== NDUFS5 (NADH dehydrogenase [ubiquinone] iron-sulfur protein 5) in Homo sapiens [O43920] (entries 1 to 269 of 809) ==

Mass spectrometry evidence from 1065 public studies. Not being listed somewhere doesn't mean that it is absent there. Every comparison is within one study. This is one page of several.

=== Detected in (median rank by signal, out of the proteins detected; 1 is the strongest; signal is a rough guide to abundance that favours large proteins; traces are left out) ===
* interventricular septum: #180 of 5400 (1 study)
* Merkel cell carcinoma xenograft tumor (Homo sapiens with Mus musculus): #320 of 11000 (1 study)
* heart: #240 of 2800 (5 studies, 170 to 1300)
* sensorimotor cortex: #280 of 3200 (1 study)
* left ventricle: #380 of 5000 (5 studies, 190 to 460)
* left atrium: #420 of 5300 (1 study)
* heart left ventricle: #350 of 3100 (5 studies, 310 to 560)
* middle temporal gyrus: #360 of 3200 (1 study)
* myocardium: #330 of 2800 (1 study)
* IMR-90 cells: #540 of 7500 (1 study)
* right atrium: #470 of 5200 (2 studies, 400 to 530)
* occipital artery: #420 of 4200 (1 study)
* right ventricle myocardium: #340 of 2600 (1 study)
* CA1 region of hippocampus: #490 of 5300 (1 study)
* soleus muscle: #490 of 4700 (2 studies, 200 to 780)
* skeletal muscle fibers: #350 of 2300 (6 studies, 140 to 960)
* perirhinal cortex: #520 of 4900 (1 study)
* prostate tumor orthograft (Homo sapiens with Mus musculus): #430 of 3000 (1 study)
* glioblastoma primary cells: #450 of 3200 (1 study)
* amniotic fluid cells: #420 of 2700 (1 study)
* cerebral cortex: #600 of 5500 (5 studies, 410 to 1000)
* Purkinje cells: #480 of 3400 (1 study)
* neurons: #630 of 5800 (1 study)
* left ventricle myocardium: #450 of 2700 (3 studies, 310 to 630)
* skeletal muscle: #410 of 2100 (16 studies, middle half 310 to 590)
* entorhinal cortex: #610 of 4800 (1 study)
* temporal artery: #580 of 4200 (1 study)
* chorionic villus: #230 of 680 (1 study)
* VL-17A cells: #700 of 6100 (1 study)
* right atrial appendage: #590 of 3900 (1 study)
* double-positive cells: #740 of 5800 (1 study)
* occipital cortex: #600 of 3800 (1 study)
* type 1 skeletal muscle fibers: #430 of 1900 (1 study)
* BE(2)-C cells: #730 of 5400 (2 studies, 79 to 1400)
* primary hepatocytes: #710 of 4900 (3 studies, 620 to 750)
* substantia nigra: #570 of 3200 (4 studies, 260 to 1100)
* cultured adipocytes: #800 of 6000 (1 study)
* anterior lens capsule: #790 of 5500 (1 study)
* jejunal enterocytes: #860 of 6200 (1 study)
* skin organoid epidermis: #940 of 7100 (1 study)
* duodenum: #440 of 1500 (1 study)
* bile duct: #770 of 4600 (1 study)
* pancreatic cancer cells: #900 of 6300 (3 studies, 800 to 3400)
* type 2 skeletal muscle fibers: #500 of 1900 (1 study)
* parietal cortex: #730 of 3700 (1 study)
* cerebellar cortex: #460 of 1500 (1 study)
* SK-N-BE(2)-C cells: #830 of 4700 (1 study)
* temporal lobe: #750 of 3800 (1 study)
* kidney cortex: #850 of 4600 (2 studies, 660 to 1000)
* mobilized peripheral blood CD34+ cells: #1100 of 8300 (1 study)
* stem cell-derived islets: #860 of 4700 (1 study)
* left atrial appendage: #610 of 2200 (1 study)
* muscle-tendon tissue: #740 of 3000 (1 study)
* 2-cell embryo: #1100 of 6100 (1 study)
* kidney: #780 of 3100 (6 studies, 440 to 1900)
* leukemic stem/progenitor cells: #1300 of 7800 (1 study)
* telencephalic organoids: #1100 of 5900 (1 study)
* skin tumor: #1100 of 6500 (1 study)
* adrenal medulla: #710 of 2400 (1 study)
* amygdala: #600 of 1700 (1 study)
* hippocampal graft (Homo sapiens with Mus musculus): #1300 of 7600 (1 study)
* sperm: #920 of 4000 (5 studies, 750 to 2500)
* teratoma: #850 of 3400 (1 study)
* colorectal cancer organoids: #1200 of 6200 (3 studies, 150 to 3500)
* frontal cortex: #900 of 3700 (5 studies, 380 to 1500)
* iPSC-derived cardiomyocytes: #1100 of 6000 (7 studies, 470 to 2400)
* cardiac organoids: #1100 of 5200 (2 studies, 690 to 1500)
* adrenal gland: #1200 of 6300 (3 studies, 1100 to 1800)
* retina: #960 of 4100 (2 studies, 920 to 1000)
* craniopharyngioma: #930 of 3600 (1 study)
* neural progenitor cells: #1300 of 7300 (3 studies, 1100 to 2300)
* SK-MEL-239 cells: #1100 of 4700 (1 study)
* cerebellum: #960 of 3700 (5 studies, 530 to 2300)
* intermediate monocytes: #1000 of 4100 (1 study)
* germinal vesicle oocytes: #1200 of 6000 (1 study)
* pancreatic stroma: #1200 of 5300 (1 study)
* hippocampus: #1000 of 4100 (4 studies, 570 to 1600)
* jejunal mucosa: #1300 of 6400 (1 study)
* exocrine pancreas: #1200 of 5800 (2 studies, 930 to 1500)
* valve interstitial cells: #1400 of 7600 (1 study)
* iPSC-derived midbrain dopaminergic neurons: #1300 of 6800 (2 studies, 900 to 1800)
* MEG-01 cells: #1400 of 7300 (2 studies, 770 to 2000)
* subcutaneous adipose tissue: #1100 of 4800 (2 studies, 760 to 1500)
* AML blasts: #1300 of 5800 (2 studies, 770 to 1700)
* rectal cancer: #1100 of 4000 (1 study)
* induced hepatocytes: #1300 of 5900 (1 study)
* CD4+ T cells: #1500 of 7700 (2 studies, 620 to 2400)
* PeTa cells: #1000 of 3700 (1 study)
* coronary artery endothelial cells: #1200 of 4700 (3 studies, 850 to 1400)
* differentiated neural progenitor cells: #1300 of 5900 (1 study)
* bronchoalveolar lavage fluid: #1200 of 4600 (1 study)
* EA.hy926 cells: #1500 of 7900 (2 studies, 1000 to 2000)
* astrocytes (Homo sapiens with Human immunodeficiency virus 1 with Severe acute respiratory syndrome coronavirus 2): #1300 of 5600 (1 study)
* SK-BR-3 cells: #1300 of 5600 (3 studies, 800 to 3100)
* lung adenocarcinoma cells: #1500 of 7100 (2 studies, 1400 to 1600)
* kidney tubulointerstitium: #1500 of 6800 (1 study)
* Flp-In T-REx 293 cells: #1600 of 8300 (1 study)
* OV231 cells: #1500 of 7200 (1 study)
* microglia: #1600 of 7200 (1 study)
* prostate cancer cells: #1300 of 4500 (4 studies, 560 to 2400)
* tonsil: #1300 of 5000 (1 study)
* SK-MEL-2 cells: #1500 of 6600 (1 study)
* high-grade glioma: #1300 of 4600 (1 study)
* HSC-6 cells: #1100 of 3200 (1 study)
* colon goblet cells: #1500 of 6800 (1 study)
* iPSC-derived dopaminergic neurons: #1800 of 8800 (1 study)
* glioblastoma tumor: #1100 of 3100 (1 study)
* brain: #1300 of 4900 (4 studies, 600 to 2100)
* internal thoracic artery endothelial cells: #1100 of 3000 (1 study)
* Huh7 cells: #1600 of 7200 (11 studies, middle half 1400 to 2600)
* white matter: #860 of 2000 (6 studies, 350 to 1500)
* diffuse intrinsic pontine glioma cells: #990 of 2600 (1 study)
* SNU-387 cells: #1500 of 6300 (2 studies, 1200 to 1900)
* induced neurons: #1600 of 6700 (4 studies, 440 to 3500)
* NCI-H1975 cells: #1700 of 7900 (1 study)
* trigeminal ganglion: #930 of 2300 (1 study)
* prefrontal cortex: #1400 of 5000 (2 studies, 570 to 2200)
* NCI-H292 cells: #1500 of 6000 (1 study)
* OVCAR-3 cells: #1800 of 8700 (2 studies, 1400 to 2300)
* iPSC-derived microglia: #1400 of 4800 (4 studies, 1100 to 2500)
* limbal epithelial stem cells: #1300 of 4100 (1 study)
* BLM cells: #1800 of 7700 (1 study)
* HepaRG cells: #940 of 2200 (2 studies, 920 to 960)
* colon: #1300 of 4300 (8 studies, middle half 1100 to 1700)
* NCI-H660 cells: #2000 of 9500 (1 study)
* HepG2 cells: #1600 of 6200 (19 studies, middle half 1000 to 1900)
* SupT1 cells: #970 of 2300 (1 study)
* U-87 MG cells: #1700 of 7400 (3 studies, 1400 to 2400)
* RPMI-8226 cells: #1600 of 6200 (2 studies, 1000 to 2200)
* H460 cells: #1700 of 6500 (1 study)
* astrocytes (Homo sapiens with Severe acute respiratory syndrome coronavirus 2): #1500 of 5600 (1 study)
* monocytes (Homo sapiens with Zika virus): #1100 of 2800 (1 study)
* epidermal keratinocytes: #1200 of 3400 (2 studies, 870 to 1500)
* SK-OV-3 cells: #1100 of 2900 (3 studies, 660 to 1400)
* LUHMES cells: #1400 of 4700 (2 studies, 1200 to 1600)
* pancreas: #1400 of 4500 (5 studies, 570 to 1600)
* HT-29 cells: #1800 of 7500 (5 studies, 930 to 4600)
* pelvis: #1500 of 5400 (1 study)
* BT12 cells: #1000 of 2400 (1 study)
* bone marrow plasma cells: #1500 of 4900 (2 studies, 1400 to 1600)
* jejunal enteroids: #1700 of 6700 (1 study)
* cardiac endothelial cells: #1900 of 8400 (1 study)
* 143B cells: #1400 of 4500 (1 study)
* MDA-MB-436 cells: #860 of 1600 (1 study)
* CuFi-5 cells: #1300 of 3700 (1 study)
* embryonic stem cells: #1800 of 7100 (6 studies, 1100 to 4800)
* temporal cortex: #1500 of 4800 (2 studies, 850 to 2100)
* naive T cells: #1600 of 5400 (1 study)
* SaOS-2 cells: #1600 of 5400 (2 studies, 730 to 2400)
* colorectal adenoma: #1700 of 6300 (2 studies, 1200 to 2200)
* OCI cells: #1200 of 2900 (1 study)
* motor cortex: #1200 of 3000 (1 study)
* SK-MEL-147 cells: #1900 of 8000 (1 study)
* gastric cancer cell lines: #1900 of 7500 (1 study)
* LNCaP cells: #1700 of 6000 (7 studies, 1100 to 2300)
* aortic smooth muscle cells: #1600 of 5300 (1 study)
* kidney endothelial cells: #2000 of 8500 (1 study)
* intestine: #1000 of 2200 (1 study)
* hTERT RPE-1 cells: #1800 of 7100 (3 studies, 1800 to 2500)
* pericytes (Homo sapiens with Severe acute respiratory syndrome coronavirus 2): #1800 of 6500 (1 study)
* SK-N-BE(2) cells: #1800 of 6600 (2 studies, 1000 to 2500)
* blood platelets: #1400 of 4100 (1 study)
* DKFZ-BT66 cells: #1600 of 5700 (1 study)
* AMO-1 cells: #1400 of 3900 (2 studies, 990 to 1700)
* EBC-1 cells: #1500 of 5000 (2 studies, 1400 to 1700)
* HEK293 Flp-In cells: #2000 of 8400 (1 study)
* A375R cells: #1600 of 5600 (1 study)
* head and neck squamous cell carcinoma tumor: #2100 of 9200 (1 study)
* HFF-1 cells: #1500 of 4700 (4 studies, 1000 to 2200)
* alveolar type 2 epithelial cells: #1100 of 2600 (1 study)
* HEK293T cells (Homo sapiens with Severe acute respiratory syndrome coronavirus 2): #1600 of 5200 (1 study)
* N/TERT-1 keratinocytes: #1800 of 6900 (1 study)
* pericytes (Homo sapiens with Human immunodeficiency virus 1 with Severe acute respiratory syndrome coronavirus 2): #1800 of 6500 (1 study)
* DKFZ-BT40 cells: #1700 of 5600 (1 study)
* carotid atherosclerotic plaque: #1500 of 4400 (1 study)
* ovarian tumor: #1900 of 7300 (3 studies, 1800 to 3400)
* peripheral blood AML blasts: #1700 of 5500 (1 study)
* pancreatic ductal adenocarcinoma xenograft (Homo sapiens with Mus musculus): #1200 of 2800 (1 study)
* olfactory bulb: #1200 of 2700 (1 study)
* SNU-C5 cells: #2000 of 8000 (1 study)
* CD4+CCR6+ T cells: #1600 of 5000 (1 study)
* NCI-H2030 cells: #1700 of 5600 (2 studies, 1200 to 2200)
* glioma stem cells: #1900 of 7000 (3 studies, 800 to 3400)
* ReN-derived astrocytes: #1100 of 2300 (1 study)
* liver endothelial cells: #2100 of 8400 (1 study)
* peripheral blood leukemia cells: #1700 of 5600 (3 studies, 1600 to 1800)
* meningioma: #1100 of 2100 (1 study)
* monocyte-derived macrophages: #1600 of 5000 (8 studies, middle half 1200 to 2300)
* lung endothelial cells: #2100 of 8500 (1 study)
* chorionic villi: #900 of 1500 (1 study)
* epidermis of skin equivalent: #1400 of 3700 (1 study)
* SNU-C5 cells (Homo sapiens with Escherichia coli): #2200 of 9100 (1 study)
* iPSC-derived neurons: #1900 of 6900 (5 studies, 880 to 2600)
* KMS-34 cells: #1600 of 4700 (1 study)
* OMM2.3 cells: #1300 of 3300 (1 study)
* MCF10A cells: #1800 of 5600 (9 studies, middle half 1000 to 1800)
* iPSC-derived podocytes: #1400 of 3400 (1 study)
* SW480 cells: #2000 of 6900 (7 studies, 980 to 3000)
* hematopoietic stem cells: #1400 of 3500 (1 study)
* pancreatic β-like cell spheroids: #1100 of 2400 (1 study)
* MM.1S cells: #1800 of 5600 (8 studies, middle half 1400 to 2900)
* MV4-11 cells: #1900 of 6300 (6 studies, 750 to 2600)
* Panc-1 cells: #1900 of 6200 (6 studies, 1400 to 3300)
* aortic endothelial cells: #2200 of 8600 (1 study)
* MO3.13 cells: #1300 of 3100 (1 study)
* NB1 cells: #2200 of 8300 (2 studies, 1100 to 3200)
* intestinal organoid monolayers (Homo sapiens with microbial community): #1900 of 6300 (1 study)
* premotor cortex: #1500 of 3700 (1 study)
* cerebral organoids: #2000 of 6800 (5 studies, 1400 to 2800)
* SK-HEP-1 cells: #1400 of 3600 (1 study)
* H4 cells: #1700 of 5100 (1 study)
* HFF-1 cells (Homo sapiens with Monkeypox virus): #1300 of 3000 (1 study)
* LS174T cells: #1900 of 6000 (1 study)
* iPS cells: #1600 of 4300 (3 studies, 1500 to 2200)
* MelJuSo cells: #1700 of 5000 (2 studies, 1500 to 1900)
* A431 cells: #2200 of 7900 (3 studies, 1500 to 4600)
* T-REx-293 cells: #2000 of 7100 (2 studies, 1800 to 2300)
* SW1463 cells: #2300 of 8600 (1 study)
* BeWo b30 cells: #1600 of 4000 (1 study)
* iPSC-derived astrocytes: #2000 of 6900 (3 studies, 1700 to 2700)
* CD34+ bone marrow cells: #1600 of 4100 (1 study)
* Flp-In 293 cells: #2200 of 7700 (1 study)
* KYSE-270 cells: #2200 of 8300 (1 study)
* U251 cells: #1800 of 5400 (3 studies, 1600 to 2800)
* meninges: #1300 of 2800 (2 studies, 980 to 1600)
* low-grade serous ovarian carcinoma cell lines: #1800 of 5500 (1 study)
* liver: #1700 of 4800 (18 studies, middle half 1200 to 2300)
* epidermis: #1300 of 2600 (1 study)
* dorsolateral prefrontal cortex: #1300 of 2800 (1 study)
* adipocytes: #1500 of 3700 (2 studies, 1200 to 1800)
* A2780 cells: #2100 of 7300 (3 studies, 1300 to 2200)
* colon mucosa: #1500 of 3700 (4 studies, 1200 to 2100)
* mature monocyte-derived dendritic cells (Homo sapiens with human herpesvirus 1): #1500 of 3800 (1 study)
* HEK293 cells: #2100 of 6800 (37 studies, middle half 1600 to 2600)
* DLD-1 cells: #2100 of 6600 (5 studies, 1700 to 3500)
* lung tumor: #2100 of 6600 (3 studies, 1800 to 2500)
* thyroid: #1100 of 1900 (2 studies, 950 to 1300)
* hepatocytes: #1500 of 3500 (7 studies, 1000 to 2000)
* liver metastasis: #2100 of 7000 (1 study)
* cholangiocytes: #2200 of 7500 (1 study)
* ileum: #1500 of 3500 (1 study)
* imBMEP-A cells: #1500 of 3500 (1 study)
* paraganglioma: #1500 of 3500 (1 study)
* SK-MEL-28 cells: #2100 of 7000 (2 studies, 1300 to 3000)
* SCC-25 cells: #1500 of 3300 (1 study)
* Ewing sarcoma xenograft tumors (Homo sapiens with Mus musculus): #1900 of 5600 (1 study)
* brain endothelial cells: #2400 of 8500 (1 study)
* HL-60 cells: #1900 of 5500 (4 studies, 340 to 3400)
* keratinocytes: #1600 of 4100 (6 studies, 1300 to 2600)
* monocyte-derived mature dendritic cells (Homo sapiens with Human alphaherpesvirus 1): #1600 of 3900 (1 study)
* HaCaT cells: #1800 of 4900 (6 studies, 200 to 4000)
* PC-3 cells: #2200 of 7200 (6 studies, 820 to 3000)
* A549 cells: #2100 of 6300 (23 studies, middle half 1800 to 2700)
* endothelial colony forming cells: #2400 of 8300 (1 study)
* colorectal tumor: #1700 of 4000 (5 studies, 1600 to 3000)
* stratum corneum: #1600 of 3500 (1 study)
* platelets: #1600 of 3500 (4 studies, 800 to 2100)
* granulosa cells: #1500 of 3400 (3 studies, 1400 to 2800)
* A549 cells (Homo sapiens with Influenza A virus): #2200 of 7100 (4 studies, 1400 to 2900)
* blood outgrowth endothelial cells: #2400 of 8300 (1 study)
* breast: #2000 of 5900 (3 studies, 1100 to 3600)
* LS180 cells: #2800 of 11000 (1 study)
* MCF7 and T47D cells: #2300 of 7400 (1 study)
* SW620 cells: #2200 of 6800 (3 studies, 1500 to 2700)
* H441 cells: #2300 of 7700 (2 studies, 2200 to 2500)
* dermal microvascular endothelial cells: #2200 of 6700 (2 studies, 1800 to 2500)
* HEK293T cells: #2000 of 5600 (33 studies, middle half 1400 to 2700)
* KGN cells: #1700 of 4100 (3 studies, 1500 to 2100)
* K562 cells: #2200 of 6500 (18 studies, middle half 1600 to 2900)